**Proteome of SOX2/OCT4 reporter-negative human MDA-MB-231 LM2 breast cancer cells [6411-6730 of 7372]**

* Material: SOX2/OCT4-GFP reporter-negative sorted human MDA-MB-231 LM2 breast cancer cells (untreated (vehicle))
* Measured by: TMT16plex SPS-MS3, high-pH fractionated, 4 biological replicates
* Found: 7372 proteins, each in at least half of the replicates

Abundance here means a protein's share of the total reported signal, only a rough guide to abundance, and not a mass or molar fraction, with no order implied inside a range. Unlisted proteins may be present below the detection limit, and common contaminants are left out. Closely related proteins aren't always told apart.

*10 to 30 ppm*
* A0A384MTU6 – Epididymis secretory sperm binding protein
* ACTG1
* ADAMTS1
* ALKBH6
* AMFR
* ANKRD61
* AP1AR
* ARHGAP27
* ARL8B
* ARVCF
* ASCC1
* ATF6B
* ATG14
* ATXN1
* BACE1
* BCL7C
* BICC1
* BLOC1S6
* C12orf45
* C16orf91
* C1orf198
* C1orf226
* C5orf44
* CBLB
* CBX6
* CD302
* CDC42EP2
* CENPK
* CGN
* CHCHD4
* CHRAC1
* CHST11
* CHST15
* CIAO2A
* CLEC2B
* CMTM3
* CNEP1R1
* CNST
* CNTRL
* COMMD2
* COPRS
* CRABP2
* CSF1
* CTNNA2
* CXorf38
* CYFIP2
* DARS
* DCUN1D4
* DDX11
* DDX19B
* DENND5B
* DEPDC5
* DNAH5
* DNAJB5
* DPM3
* DTWD2
* EMC6
* ENO3
* ENTR1
* EPCAM
* EPHA4
* ERICH1
* FADD
* FAM219B
* FAM234B
* FAM60A
* FAM84B
* FAS
* FBXL17
* FBXO33
* FBXW2
* FBXW8
* FCF1
* FCGRT
* FEZ2
* FHOD3
* FLVCR1
* FUNDC2
* FZR1
* GAREM1
* GLIPR2
* GPAM
* GPR68
* GTF2A1
* H3C15
* HAUS8
* HEXIM2
* HOOK1
* HOOK2
* IFT46
* IFT80
* IL11
* ING4
* IQSEC1
* JMJD4
* KANSL1
* KANSL2
* KAT2B
* KCTD21
* KCTD7
* KDELR1
* KLHL12
* LAT2
* LCORL
* LGMN
* MANBAL
* MBIP
* MBP
* MCFD2
* ME3
* MED13L
* METTL18
* METTL25
* MFAP3L
* MINDY1
* MIPEP
* MRPL10
* MRPL27
* MRPL30
* MRPL43
* MRS2
* MTFR1
* MTG2
* MTMR4
* MTO1
* MYADM
* MYO5B
* NCOA2
* NDUFB6
* NDUFB8
* NDUFB9
* NEGR1
* NEO1
* NEU1
* NOL3
* NUBPL
* NUDT19
* OGFOD3
* OTUD1
* PCBD2
* PCGF6
* PDE4D
* PDE6D
* PDK2
* PEX6
* PHC3
* PHF1
* PIGO
* PLPP3
* PMEPA1
* POLR1D
* POMP
* PPOX
* PPP1R13B
* PPP1R14B
* PPP2R2D
* PPP3CC
* PRKD2
* PRMT6
* R3HCC1L
* RAB24
* RABEPK
* RAD51C
* RAD9A
* RBM47
* RC3H2
* RERE
* RFFL
* RGPD4
* RGS12
* RHBDF1
* RIPK2
* RNASEL
* RNF185
* RNF216
* RNF220
* RPS6KB2
* RTEL1-TNFRSF6B
* SAC3D1
* SCAMP2
* SEPHS2
* SGO2
* SH3RF1
* SIKE1
* SIMC1
* SIX4
* SLC12A7
* SLC1A3
* SLC22A4
* SLC25A20
* SLC25A4
* SLC25A46
* SLC30A5
* SMYD5
* SP4
* SPPL2A
* SPRY2
* STK35
* STRIP2
* STX10
* SUFU
* SUV39H1
* SYVN1
* TAGLN3
* TAP1
* TBC1D14
* TCEA2
* THEMIS2
* TIMM17B
* TLCD4
* TM7SF3
* TMCO4
* TMEM223
* TMEM44
* TMEM9
* TMPPE
* TNFAIP3
* TNIK
* TOX2
* TRAF5
* TRIM14
* TRIM2
* TRMT13
* TSPAN15
* TYW1
* UGGT2
* UNG
* UQCRFS1
* UROS
* USP20
* VAMP4
* VARS2
* VHL
* VOPP1
* VPS9D1
* WDTC1
* XRCC3
* ZCCHC4
* ZFP36L1
* ZKSCAN1
* ZKSCAN8
* ZNF292
* ZNF346
* ZNF629
* ZNF76

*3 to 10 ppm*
* A0A384NPY9 – Epididymis secretory sperm binding protein
* ACSF2
* AFDN
* AIM1
* ALKBH1
* AMDHD2
* ASB9
* BACE2
* CCDC69
* CCDC85B
* CYTH1
* DCLRE1A
* DNAJC25
* DOLPP1
* FAM64A
* FAM92A
* FBXO44
* FIG4
* GEMIN8
* GRPEL2
* IL4R
* ISCA2
* ITFG2
* ITPKA
* KBTBD4
* KLF4
* KLHL42
* LDOC1
* LMO4
* LTBP1
* MACROD1
* MALSU1
* MARS2
* MED6
* MRPL40
* MTRES1
* NECTIN1
* NFIA
* NUDT4
* NXT1
* PDE2A
* PHACTR2
* PHLDA2
* PNPLA2
* POF1B
* POLG
* RAB11FIP2
* RAB28
* RCHY1
* REPS2
* RFT1
* RHBDF2
* SDR16C5
* SIAE
* SIGMAR1
* SLC23A2
* SLC35F3
* SPIN2B
* STARD3
* SURF1
* TAF1
* TAF12
* TDRKH
* TGFB1
* TIMM22
* TMEM106C
* TRAPPC2B
* UBE2B
* XPA
* ZBTB4
* ZCCHC3
* ZCCHC9
* ZDHHC17
* ZNF718
* ZNF724